Title: Heat-stable proteome of young Arabidopsis thaliana seedlings 60 hours after imbibition [1-324 of 649]

Arabidopsis thaliana (Col-0) seeds were germinated on moist paper over half-strength MS agar, after stratification at 4 °C. Young seedlings were harvested 60 hours after imbibition. Soluble proteins were boiled at 95 °C for 10 minutes, and the proteins that stayed in solution were analysed. This step enriches for heat-stable and intrinsically disordered proteins, though abundant folded proteins can persist.

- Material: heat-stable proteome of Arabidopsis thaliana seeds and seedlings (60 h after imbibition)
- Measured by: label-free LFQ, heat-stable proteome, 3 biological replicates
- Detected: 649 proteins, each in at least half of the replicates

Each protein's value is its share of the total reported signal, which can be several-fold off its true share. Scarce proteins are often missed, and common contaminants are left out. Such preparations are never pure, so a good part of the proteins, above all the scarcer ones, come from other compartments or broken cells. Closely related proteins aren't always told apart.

1. CPN20, 20 kDa chaperonin, chloroplastic [O65282] — 4.1%
2. CRC, 12S seed storage protein CRC [Q96318] — 3.7%
3. CRA1, 12S seed storage protein CRA1 [P15455] — 3.3%
4. CP29B, RNA-binding protein CP29B, chloroplastic [Q9ZUU4] — 2.6%
5. AT5G37780.1, calmodulin 1 — 2.3%
6. At1g54860, Glycoprotein membrane precursor GPI-anchored [AT1G54860] — 2.2%
7. RPL12C/RPL12A, Large ribosomal subunit protein bL12cx [P36212] — 1.9%
8. HSP70-6, Heat shock 70 kDa protein 6, chloroplastic [Q9STW6] — 1.8%
9. PDIL1-1, Protein disulfide isomerase-like 1-1 [Q9XI01] — 1.8%
10. PSBO1, Oxygen-evolving enhancer protein 1-1, chloroplastic [P23321] — 1.6%
11. CCaP1, Cytosolic calcium-binding protein 1 [Q9SXE9] — 1.6%
12. rbcL, Ribulose bisphosphate carboxylase large chain [O03042] — 1.3%
13. RPP2A, Large ribosomal subunit protein P2z [P51407] — 1.3%
14. At3g05900, neurofilament protein-related [AT3G05900] — 1.2%
15. CRB, 12S seed storage protein CRB [P15456] — 1.2%
16. COR47, Dehydrin COR47 [P31168] — 1.1%
17. CCaP2, Cytosolic calcium-binding protein 2 [O65370] — 1.1%
18. RUB2/RUB1, Ubiquitin-NEDD8-like protein RUB2 [Q8RUC6] — 0.99%
19. At3g17520, Late embryogenesis abundant protein (LEA) family protein [AT3G17520] — 0.96%
20. CYS6, Cysteine proteinase inhibitor 6 [Q8H0X6] — 0.86%
21. LTPG1, Non-specific lipid transfer protein GPI-anchored 1 [Q9C7F7] — 0.8%
22. ELF5A-2, Eukaryotic translation initiation factor 5A-2 [Q93VP3] — 0.79%
23. CPN60B1, Chaperonin 60 subunit beta 1, chloroplastic [P21240] — 0.77%
24. RPP2B, Large ribosomal subunit protein P2y [Q9SLF7] — 0.74%
25. At1g13930, Nodulin-related protein 2 [Q9XI93] — 0.71%
26. RGGC, RGG repeats nuclear RNA binding protein C [Q9LVT8] — 0.69%
27. CSD1, Superoxide dismutase [Cu-Zn] 1 [P24704] — 0.69%
28. At5g39570, Uncharacterized protein At5g39570 [Q9FKA5] — 0.68%
29. CRT1, Calreticulin-1 [O04151] — 0.68%
30. At3g53040, Late embryogenesis abundant protein At3g53040 [Q9LF88] — 0.68%
31. AT2S2, 2S seed storage protein 2 [P15458] — 0.67%
32. RPS12C, Small ribosomal subunit protein eS12y [Q9SKZ3] — 0.67%
33. CP31A, 31 kDa ribonucleoprotein, chloroplastic [Q04836] — 0.67%
34. NAI2, TSA1-like protein [Q9LSB4] — 0.67%
35. PBP1, PYK10-binding protein 1 [O04314] — 0.67%
36. ATTI7, Defensin-like protein 192 [Q42330] — 0.66%
37. CHLI1, Magnesium-chelatase subunit ChlI-1, chloroplastic [P16127] — 0.64%
38. P23-1, Co-chaperone protein p23-1 [Q8L7U4] — 0.64%
39. LTPG31, Non-specific lipid transfer protein GPI-anchored 31 [Q8VYI9] — 0.61%
40. PSBP1, Oxygen-evolving enhancer protein 2-1, chloroplastic [Q42029] — 0.6%
41. RD21B, Probable cysteine protease RD21B [Q9FMH8] — 0.59%
42. RD21A, Cysteine proteinase RD21A [P43297] — 0.59%
43. PRXIIE, Peroxiredoxin-2E, chloroplastic [Q949U7] — 0.57%
44. RRF, Ribosome-recycling factor, chloroplastic [Q9M1X0] — 0.56%
45. CP29A, 29 kDa ribonucleoprotein, chloroplastic [Q43349] — 0.56%
46. PSRP2, Small ribosomal subunit protein cS22 [Q8VYM4] — 0.55%
47. PETs, Polyprotein of EF-Ts, chloroplastic [Q9SZD6] — 0.54%
48. CP33, RNA-binding protein CP33, chloroplastic [Q39061] — 0.53%
49. At4g23680, Polyketide cyclase/dehydrase and lipid transport superfamily protein [AT4G23680] — 0.53%
50. RBG8, Glycine-rich RNA-binding protein 8 [Q03251] — 0.52%
51. RBG7, Glycine-rich RNA-binding protein 7 [Q03250] — 0.51%
52. LEA29, Late embryogenesis abundant protein 29 [Q9LW12] — 0.51%
53. PER1, 1-Cys peroxiredoxin PER1 [O04005] — 0.51%
54. GLB1, Nitrogen regulatory protein P-II homolog [Q9ZST4] — 0.5%
55. PSBQ1, Oxygen-evolving enhancer protein 3-1, chloroplastic [Q9XFT3] — 0.49%
56. RBCS-2B/RBCS-3B, Ribulose bisphosphate carboxylase small subunit 2B, chloroplastic [P10797] — 0.47%
57. ERD14, Dehydrin ERD14 [P42763] — 0.46%
58. CSD2, Superoxide dismutase [Cu-Zn] 2, chloroplastic [O78310] — 0.44%
59. RPS15AA/RPS15AD/RPS15AC, Small ribosomal subunit protein uS8z/uS8w [P42798] — 0.43%
60. CPN10, 10 kDa chaperonin, mitochondrial [P34893] — 0.42%
61. CML13, Probable calcium-binding protein CML13 [Q94AZ4] — 0.42%
62. CPN60A1, Chaperonin 60 subunit alpha 1, chloroplastic [P21238] — 0.41%
63. PAP85, Vicilin-like seed storage protein At3g22640 [Q9LUJ7] — 0.41%
64. MSD2, Superoxide dismutase [Mn] 2, mitochondrial [Q9LYK8] — 0.4%
65. RANBP1A, Ran-binding protein 1 homolog a [Q9LMK7] — 0.39%
66. ATS3, Embryo-specific protein ATS3 [Q9LYP6] — 0.38%
67. AKR2A, Ankyrin repeat domain-containing protein 2A [Q9SAR5] — 0.37%
68. At3g12390, Nascent polypeptide-associated complex subunit alpha-like protein 1 [Q9LHG9] — 0.35%
69. At3g15360, Thioredoxin M4, chloroplastic [Q9SEU6] — 0.35%
70. PSBQ2, Oxygen-evolving enhancer protein 3-2, chloroplastic [Q41932] — 0.35%
71. RPS12A, Small ribosomal subunit protein eS12z [Q9S9P1] — 0.34%
72. At1g73230, Nascent polypeptide-associated complex subunit beta [Q9CAT7] — 0.33%
73. PDIL1-2, Protein disulfide isomerase-like 1-2 [Q9SRG3] — 0.32%
74. AT5G17710.1, Co-chaperone GrpE family protein — 0.31%
75. FBA8, Fructose-bisphosphate aldolase 8, cytosolic [Q9LF98] — 0.31%
76. RBG2, Glycine-rich RNA-binding protein 2, mitochondrial [Q9SVM8] — 0.31%
77. At1g03680, Thioredoxin M1, chloroplastic [O48737] — 0.3%
78. RCA, Ribulose bisphosphate carboxylase/oxygenase activase, chloroplastic [P10896] — 0.3%
79. TRX3, Thioredoxin H3 [Q42403] — 0.29%
80. ACP4, Acyl carrier protein 4, chloroplastic [Q9SW21] — 0.26%
81. CML27, Probable calcium-binding protein CML27 [Q9LE22] — 0.26%
82. CP12-1, Calvin cycle protein CP12-1, chloroplastic [O22914] — 0.26%
83. LTP2, Non-specific lipid-transfer protein 2 [Q9S7I3] — 0.26%
84. CAM6/CAM7, Calmodulin-6 [Q03509] — 0.25%
85. CTIMC, Triosephosphate isomerase, cytosolic [P48491] — 0.25%
86. FLA8, Fasciclin-like arabinogalactan protein 8 [O22126] — 0.24%
87. AMC4, Metacaspase-4 [O64517] — 0.24%
88. RPS30A, Small ribosomal subunit protein eS30z/eS30y/eS30x [P49689] — 0.24%
89. LEA, Probable dehydrin LEA [Q96261] — 0.23%
90. ACBP6, Acyl-CoA-binding domain-containing protein 6 [P57752] — 0.23%
91. MBD10, Methyl-CpG-binding domain-containing protein 10 [Q9XI36] — 0.23%
92. FLA7, Fasciclin-like arabinogalactan protein 7 [Q9SJ81] — 0.23%
93. At4g10480, Nascent polypeptide-associated complex subunit alpha-like protein 4 [Q9SZY1] — 0.23%
94. FLA13, Fasciclin-like arabinogalactan protein 13 [Q9FFH6] — 0.22%
95. At5g14910, Heavy metal transport/detoxification superfamily protein [AT5G14910] — 0.22%
96. ML3, MD-2-related lipid-recognition protein 3 [Q9FF98] — 0.22%
97. MP3, Probable steroid-binding protein 3 [Q9SK39] — 0.22%
98. ECP63, Late embryogenesis abundant protein ECP63 [Q9SKP0] — 0.2%
99. GRXC2, Glutaredoxin-C2 [Q9FNE2] — 0.2%
100. PSBO2, Oxygen-evolving enhancer protein 1-2, chloroplastic [Q9S841] — 0.19%
101. PATL2, Patellin-2 [Q56ZI2] — 0.19%
102. At4g21020, Late embryogenesis abundant protein (LEA) family protein [AT4G21020] — 0.19%
103. At5g40450, unknown protein [AT5G40450] — 0.19%
104. RGGB, RGG repeats nuclear RNA binding protein B [O23593] — 0.19%
105. CYS1, Cysteine proteinase inhibitor 1 [Q945Q1] — 0.19%
106. SCP2, Sterol carrier protein 2 [Q9FMN0] — 0.19%
107. At2g21820, unknown protein [AT2G21820] — 0.19%
108. TRXM2, Thioredoxin M2, chloroplastic [Q9SEU8] — 0.19%
109. PCAP1, Plasma membrane-associated cation-binding protein 1 [Q96262] — 0.19%
110. MS1/MS2, 5-methyltetrahydropteroyltriglutamate--homocysteine methyltransferase 1 [O50008] — 0.18%
111. ENODL2, Early nodulin-like protein 2 [Q9T076] — 0.18%
112. CRD, 12S seed storage protein CRD [Q9ZWA9] — 0.18%
113. At1g65010, Putative WEB family protein At1g65010, chloroplastic [F4I8B9] — 0.18%
114. At4g22670, FAM10 family protein At4g22670 [Q93YR3] — 0.18%
115. At4g37300, maternal effect embryo arrest 59 [AT4G37300] — 0.17%
116. ATX1, Copper transport protein ATX1 [Q94BT9] — 0.17%
117. At3g02480, Late embryogenesis abundant protein (LEA) family protein [AT3G02480] — 0.17%
118. RAD23C, Ubiquitin receptor RAD23c [Q84L31] — 0.17%
119. CPN10-2, 10 kDa chaperonin 2, chloroplastic [O80504] — 0.17%
120. At4g23670, Polyketide cyclase/dehydrase and lipid transport superfamily protein [AT4G23670] — 0.17%
121. HSP70-1, Heat shock 70 kDa protein 1 [P22953] — 0.16%
122. PDF1.1, Defensin-like protein 13 [P30224] — 0.16%
123. GAPC2, Glyceraldehyde-3-phosphate dehydrogenase GAPC2, cytosolic [Q9FX54] — 0.16%
124. AT5G64130, cAMP-regulated phosphoprotein 19-related protein — 0.16%
125. TOC159, Translocase of chloroplast 159, chloroplastic [O81283] — 0.16%
126. PRXIIB, Peroxiredoxin-2B [Q9XEX2] — 0.16%
127. At2g42560, late embryogenesis abundant domain-containing protein / LEA domain-containing protein [AT2G42560] — 0.16%
128. PIN1, Peptidyl-prolyl cis-trans isomerase Pin1 [Q9SL42] — 0.15%
129. At2g44790, Uclacyanin-2 [O80517] — 0.15%
130. STIC2, Nucleoid-associated protein At2g24020, chloroplastic [O82230] — 0.15%
131. AT2S4, 2S seed storage protein 4 [P15460] — 0.15%
132. BPA1, Binding partner of ACD11 1 [Q9LFD5] — 0.15%
133. VHA-G1, V-type proton ATPase subunit G1 [O82628] — 0.15%
134. At5g19510, Elongation factor 1-beta 2 [Q9SCX3] — 0.15%
135. FLA2, Fasciclin-like arabinogalactan protein 2 [Q9SU13] — 0.14%
136. At2g44920, Thylakoid lumenal 15 kDa protein 1, chloroplastic [O22160] — 0.14%
137. At2g28490, Vicilin-like seed storage protein At2g28490 [Q9SK09] — 0.14%
138. ICL, Isocitrate lyase [P28297] — 0.14%
139. MSRB2, Peptide methionine sulfoxide reductase B2, chloroplastic [Q9C5C8] — 0.14%
140. AT2S1, 2S seed storage protein 1 [P15457] — 0.14%
141. GRXC1, Glutaredoxin-C1 [Q8L8T2] — 0.14%
142. GDH3, Glycine cleavage system H protein 3, mitochondrial [Q9LQL0] — 0.14%
143. OBAP2A, Oil body-associated protein 2A [Q941A4] — 0.13%
144. PMEI12, Pectinesterase inhibitor 12 [Q9FJR5] — 0.13%
145. CCH, Copper transport protein CCH [O82089] — 0.13%
146. CYP18-3, Peptidyl-prolyl cis-trans isomerase CYP18-3 [P34790] — 0.13%
147. GER3, Germin-like protein subfamily 3 member 3 [P94072] — 0.13%
148. PRXIIF, Peroxiredoxin-2F, mitochondrial [Q9M7T0] — 0.13%
149. TIM, Triosephosphate isomerase, chloroplastic [Q9SKP6] — 0.13%
150. AT5G44310, Late embryogenesis abundant protein (LEA) family protein — 0.13%
151. At3g15280, unknown protein [AT3G15280] — 0.13%
152. LEA7, Late embryogenesis abundant protein 7 [Q96270] — 0.13%
153. RIDA, Reactive Intermediate Deaminase A, chloroplastic [Q94JQ4] — 0.13%
154. At5g02240, Uncharacterized protein At5g02240 [Q94EG6] — 0.12%
155. GRF4, 14-3-3-like protein GF14 phi [P46077] — 0.12%
156. PDIL1-4, Protein disulfide isomerase-like 1-4 [Q9FF55] — 0.12%
157. At2g32240, FUNCTIONS IN: molecular_function unknown [AT2G32240] — 0.12%
158. LOS1, Elongation factor 2 [Q9ASR1] — 0.12%
159. RBCS-1A, Ribulose bisphosphate carboxylase small subunit 1A, chloroplastic [P10795] — 0.12%
160. APX1, L-ascorbate peroxidase 1, cytosolic [Q05431] — 0.12%
161. HSP70-7, Heat shock 70 kDa protein 7, chloroplastic [Q9LTX9] — 0.12%
162. HSP70-15/HSP70-14, Heat shock 70 kDa protein 15 [F4HQD4] — 0.12%
163. At2g44310, Calcium-binding EF-hand family protein [AT2G44310] — 0.12%
164. APXS, L-ascorbate peroxidase S, chloroplastic/mitochondrial [Q42592] — 0.11%
165. At3g49470, Nascent polypeptide-associated complex subunit alpha-like protein 2 [Q94JX9] — 0.11%
166. FLA1, Fasciclin-like arabinogalactan protein 1 [Q9FM65] — 0.11%
167. At2g20760, Clathrin light chain 1 [Q9SKU1] — 0.11%
168. PGK1, Phosphoglycerate kinase 1, chloroplastic [Q9LD57] — 0.11%
169. PRF1, Profilin-1 [Q42449] — 0.11%
170. At1g30230, Elongation factor 1-delta 1 [P48006] — 0.11%
171. AKR2B, Ankyrin repeat domain-containing protein 2B [Q29Q26] — 0.11%
172. EIF4B3, Eukaryotic translation initiation factor 4B3 [Q9SZP8] — 0.11%
173. ADK1, Adenylate kinase 4 [O82514] — 0.11%
174. CSP2, Cold shock protein 2 [Q41188] — 0.11%
175. BTF3, Basic transcription factor 3 [Q9SMW7] — 0.11%
176. GCP1, Germination-specific cysteine protease 1 [Q94B08] — 0.11%
177. FKBP62, Peptidyl-prolyl cis-trans isomerase FKBP62 [Q38931] — 0.11%
178. CSP4, Cold shock domain-containing protein 4 [Q38896] — 0.11%
179. GDH2, Glycine cleavage system H protein 2, mitochondrial [O82179] — 0.1%
180. At1g71950, Proteinase inhibitor, propeptide [AT1G71950] — 0.1%
181. At2g25970, KH domain-containing protein [AT2G25970] — 0.1%
182. SSU1, 3-isopropylmalate dehydratase small subunit 1 [Q9ZW85] — 0.1%
183. DIR1, Putative lipid-transfer protein DIR1 [Q8W453] — 0.1%
184. At5g56260, Putative 4-hydroxy-4-methyl-2-oxoglutarate aldolase 3 [Q9FH13] — 0.1%
185. FER1, Ferritin-1, chloroplastic [Q39101] — 0.1%
186. ENODL15, Early nodulin-like protein 15 [Q9SZ51] — 0.099%
187. DSK2B, Ubiquitin domain-containing protein DSK2b [Q9SII8] — 0.099%
188. HIPL1, HIPL1 protein [Q9SSG3] — 0.098%
189. RPS20, Small ribosomal subunit protein bS20c [Q9ASV6] — 0.096%
190. RANBP1B, Ran-binding protein 1 homolog b [Q8RWG8] — 0.095%
191. AT1G78150, unknown protein — 0.095%
192. SAL1, 3'(2'),5'-bisphosphate nucleotidase 1 [Q42546] — 0.094%
193. SKP1A, SKP1-like protein 1A [Q39255] — 0.094%
194. GPX6, Probable phospholipid hydroperoxide glutathione peroxidase 6, mitochondrial [O48646] — 0.093%
195. CHLI2, Magnesium-chelatase subunit ChlI-2, chloroplastic [Q5XF33] — 0.093%
196. At3g45310, Thiol protease aleurain-like [Q8RWQ9] — 0.093%
197. REC2, Protein REDUCED CHLOROPLAST COVERAGE 2 [F4JKH6] — 0.093%
198. PATL1, Patellin-1 [Q56WK6] — 0.093%
199. At1g33040, Nascent polypeptide-associated complex subunit alpha-like protein 5 [Q8LGC6] — 0.092%
200. LTPG6, Non-specific lipid transfer protein GPI-anchored 6 [F4I082] — 0.091%
201. ACT7/ACT4/ACT12/…, Actin-7 [P53492] — 0.091%
202. BIP2, Heat shock 70 kDa protein BIP2 [Q39043] — 0.089%
203. AIR12, Auxin-induced in root cultures protein 12 [Q94BT2] — 0.088%
204. PAE2, Proteasome subunit alpha type-5-B [Q42134] — 0.088%
205. ATTI4, Defensin-like protein 196 [Q8RYE7] — 0.088%
206. At5g16730, WEB family protein At5g16730, chloroplastic [Q9LFE4] — 0.087%
207. LTP1, Non-specific lipid-transfer protein 1 [Q42589] — 0.087%
208. WPP2, WPP domain-containing protein 2 [Q9C500] — 0.085%
209. TFCA, Tubulin-folding cofactor A [O04350] — 0.085%
210. AT1G69510, cAMP-regulated phosphoprotein 19-related protein — 0.084%
211. SUMO2, Small ubiquitin-related modifier 2 [Q9FLP6] — 0.083%
212. GRXS12, Monothiol glutaredoxin-S12, chloroplastic [Q8LBS4] — 0.083%
213. ACO2, 1-aminocyclopropane-1-carboxylate oxidase 2 [Q41931] — 0.083%
214. APA1, Aspartic proteinase A1 [O65390] — 0.082%, found in 2 of 3
215. RPL36C, Large ribosomal subunit protein eL36x [Q9LZ57] — 0.082%
216. TIG, Trigger factor-like protein TIG, Chloroplastic [Q8S9L5] — 0.082%
217. At5g38170, Bifunctional inhibitor/lipid-transfer protein/seed storage 2S albumin superfamily protein [AT5G38170] — 0.082%
218. CP31B, RNA-binding protein CP31B, chloroplastic [Q9FGS0] — 0.081%
219. ENODL14, Early nodulin-like protein 14 [Q9SK27] — 0.081%
220. MDH1, Malate dehydrogenase 1, cytoplasmic [P93819] — 0.08%
221. HIRD11, Dehydrin HIRD11 [Q9SLJ2] — 0.076%
222. TUBA6, Tubulin alpha-6 chain [P29511] — 0.075%
223. At1g23100, GroES-like family protein [AT1G23100] — 0.075%
224. FD2, Ferredoxin-2, chloroplastic [P16972] — 0.074%
225. CLC2, Clathrin light chain 2 [O04209] — 0.074%
226. FKBP15-2, Peptidyl-prolyl cis-trans isomerase FKBP15-2 [Q38936] — 0.074%
227. At1g43560, Thioredoxin Y2, chloroplastic [Q8L7S9] — 0.073%
228. PDIL1-3, Protein disulfide isomerase-like 1-3 [Q8VX13] — 0.073%
229. At2g23120, Late embryogenesis abundant protein, group 6 [AT2G23120] — 0.073%
230. CRT2, Calreticulin-2 [Q38858] — 0.073%
231. TUFA, Elongation factor Tu, chloroplastic [P17745] — 0.072%
232. At2g37660, Uncharacterized protein At2g37660, chloroplastic [O80934] — 0.072%
233. ACP1, Acyl carrier protein 1, chloroplastic [P11829] — 0.072%
234. At5g13850, Nascent polypeptide-associated complex subunit alpha-like protein 3 [Q6ICZ8] — 0.071%
235. CAT3, Catalase-3 [Q42547] — 0.071%
236. RAD23D, Ubiquitin receptor RAD23d [Q84L30] — 0.071%
237. At5g06290, 2-Cys peroxiredoxin BAS1-like, chloroplastic [Q9C5R8] — 0.071%
238. UMK3, UMP-CMP kinase 3 [O04905] — 0.069%
239. RPN10, 26S proteasome non-ATPase regulatory subunit 4 homolog [P55034] — 0.069%
240. HOP2, Hsp70-Hsp90 organizing protein 2 [Q5XEP2] — 0.068%
241. PRF2, Profilin-2 [Q42418] — 0.068%
242. ERD10, Dehydrin ERD10 [P42759] — 0.067%
243. RPS31, Small ribosomal subunit protein bTHXc [O80439] — 0.066%
244. Mge2, GrpE protein homolog 2, mitochondrial [Q8LB47] — 0.066%
245. ACR12, ACT domain-containing protein ACR12 [Q9LZ23] — 0.066%
246. SPR1, Protein SPIRAL1 [Q9SJW3] — 0.066%
247. VHA-G2, V-type proton ATPase subunit G2 [O82629] — 0.066%
248. TL17, Thylakoid lumenal 17.4 kDa protein, chloroplastic [P81760] — 0.065%
249. EIF4B2, Eukaryotic translation initiation factor 4B2 [Q9SAD7] — 0.065%
250. VLN2, Villin-2 [O81644] — 0.064%
251. CPN60, Chaperonin CPN60, mitochondrial [P29197] — 0.063%
252. RGGA, RGG repeats nuclear RNA binding protein A [O23523] — 0.063%
253. FBA2, Fructose-bisphosphate aldolase 2, chloroplastic [Q944G9] — 0.062%
254. CML14, Probable calcium-binding protein CML14 [Q8VZ50] — 0.061%
255. RBG5, Glycine-rich RNA-binding protein 5, mitochondrial [Q9C909] — 0.061%
256. ENO2, Bifunctional enolase 2/transcriptional activator [P25696] — 0.061%
257. ELF5A-3, Eukaryotic translation initiation factor 5A-3 [Q9C505] — 0.06%
258. GRF1, 14-3-3-like protein GF14 chi [P42643] — 0.06%
259. At4g30880, Bifunctional inhibitor/lipid-transfer protein/seed storage 2S albumin superfamily protein [AT4G30880] — 0.06%
260. PUX5, Plant UBX domain-containing protein 5 [Q7Y175] — 0.06%
261. At2g35010, Thioredoxin O1, mitochondrial [O64764] — 0.06%
262. TGG1, Myrosinase 1 [P37702] — 0.059%
263. GRF10, 14-3-3-like protein GF14 epsilon [P48347] — 0.059%
264. PDIL2-1, Protein disulfide-isomerase like 2-1 [O22263] — 0.058%
265. GAPB, Glyceraldehyde-3-phosphate dehydrogenase GAPB, chloroplastic [P25857] — 0.057%
266. GRXS15, Monothiol glutaredoxin-S15, mitochondrial [Q8LBK6] — 0.057%
267. CYS4, Cysteine proteinase inhibitor 4 [Q84WT8] — 0.057%
268. FKBP16-3, Peptidyl-prolyl cis-trans isomerase FKBP16-3, chloroplastic [O22870] — 0.056%
269. PAB8, Polyadenylate-binding protein 8 [Q9FXA2] — 0.056%
270. DCP5, Protein decapping 5 [Q9C658] — 0.056%
271. AT1G29850, double-stranded DNA-binding family protein — 0.055%
272. FD1, Ferredoxin-1, chloroplastic [O04090] — 0.055%
273. PCAP2, Plasma membrane-associated cation-binding protein 2 [Q9LU05] — 0.055%
274. At5g48480, Uncharacterized protein At5g48480 [Q9LV66] — 0.055%
275. CPN60B2, Chaperonin 60 subunit beta 2, chloroplastic [Q9LJE4] — 0.055%
276. TIC40, Protein TIC 40, chloroplastic [Q9FMD5] — 0.055%
277. LYM2, LysM domain-containing GPI-anchored protein 2 [O23006] — 0.055%
278. PCK1, Phosphoenolpyruvate carboxykinase (ATP) 1 [Q9T074] — 0.055%
279. At4g15545, Uncharacterized protein At4g15545 [Q93W28] — 0.054%
280. RPP3B, Large ribosomal subunit protein P3y [Q9LVC9] — 0.053%
281. At1g16730, unknown protein 6 [AT1G16730] — 0.053%
282. CLPC1, Chaperone protein ClpC1, chloroplastic [Q9FI56] — 0.053%
283. HEMC, Porphobilinogen deaminase, chloroplastic [Q43316] — 0.053%
284. CYTC-1, Cytochrome c-1 [O23138] — 0.053%
285. LYM1, LysM domain-containing GPI-anchored protein 1 [Q93ZH0] — 0.053%
286. MLP423, MLP-like protein 423 [Q93VR4] — 0.053%
287. TKL-1, Transketolase-1, chloroplastic [Q8RWV0] — 0.053%
288. MSD1, Superoxide dismutase [Mn] 1, mitochondrial [O81235] — 0.053%
289. At5g47030, ATP synthase subunit delta', mitochondrial [Q96252] — 0.052%
290. RPP2D, Large ribosomal subunit protein P2w [Q9LXM8] — 0.05%
291. DHAR3, Glutathione S-transferase DHAR3, chloroplastic [Q8LE52] — 0.05%
292. HSP90-5, Heat shock protein 90-5, chloroplastic [Q9SIF2] — 0.05%
293. RPL23AB/RPL23AA, Large ribosomal subunit protein uL23y [Q9M3C3] — 0.05%
294. NRP1, NAP1-related protein 1 [Q9CA59] — 0.05%
295. METK4, S-adenosylmethionine synthase 4 [Q9LUT2] — 0.049%
296. OBAP1A, Oil body-associated protein 1A [Q9ZVY7] — 0.049%
297. NUP50A, Nuclear pore complex protein NUP50A [Q9C829] — 0.049%
298. BOB1, Protein BOBBER 1 [Q9LV09] — 0.048%
299. CBSX1, CBS domain-containing protein CBSX1, chloroplastic [O23193] — 0.046%
300. ACR11, ACT domain-containing protein ACR11 [Q9FZ47] — 0.046%
301. AT1G11360, Adenine nucleotide alpha hydrolases-like superfamily protein — 0.046%
302. GAPA1, Glyceraldehyde-3-phosphate dehydrogenase GAPA1, chloroplastic [P25856] — 0.045%
303. At1g07645, dessication-induced 1VOC superfamily protein [AT1G07645] — 0.045%
304. LTI65, Low-temperature-induced 65 kDa protein [Q04980] — 0.045%
305. AT3G10020, unknown protein — 0.045%
306. FTRC, Ferredoxin-thioredoxin reductase catalytic chain, chloroplastic [Q9SJ89] — 0.045%
307. CAC3, Acetyl-coenzyme A carboxylase carboxyl transferase subunit alpha, chloroplastic [Q9LD43] — 0.045%
308. COX6B-1, Cytochrome c oxidase subunit 6b-1 [Q9S7L9] — 0.045%
309. HSP90-2/HSP90-3/HSP90-4, Heat shock protein 90-2 [P55737] — 0.044%
310. GPX2, Probable glutathione peroxidase 2 [O04922] — 0.044%
311. RPS28A, Small ribosomal subunit protein eS28z/eS28y [Q9SR73] — 0.043%
312. CYN, Cyanate hydratase [O22683] — 0.043%
313. At1g32710, Putative cytochrome c oxidase subunit 6b-like [Q9LPJ2] — 0.042%
314. PER32, Peroxidase 32 [Q9LHB9] — 0.042%
315. ACP3, Acyl carrier protein 3, chloroplastic [P25702] — 0.042%, found in 2 of 3
316. BTR1, Protein BTR1 [Q9LZ82] — 0.042%
317. PER17, Peroxidase 17 [Q9SJZ2] — 0.042%
318. CYS5, Cysteine proteinase inhibitor 5 [Q41916] — 0.042%
319. At1g02700, unknown protein [AT1G02700] — 0.042%
320. At2g21530, SMAD/FHA domain-containing protein [AT2G21530] — 0.041%
321. AT2G10940, Bifunctional inhibitor/lipid-transfer protein/seed storage 2S albumin superfamily protein — 0.041%
322. AT1G16850.1, unknown protein — 0.041%
323. At3g23450, unknown protein [AT3G23450] — 0.04%
324. RPL13B, Large ribosomal subunit protein eL13z [P41127] — 0.04%

As seedlings establish, chloroplast proteins rank among the most abundant in this fraction. These include CPN20, the chloroplast RNA-binding proteins CP29B and CP31A, oxygen-evolving complex subunits PSBO1 and PSBP1, the Rubisco large subunit and the Mg-chelatase subunit CHLI1. Residual cruciferins and the dehydrin COR47 are also prominent, and the presence of Rubisco and chaperonin 60 shows that the heat step does not remove all folded proteins.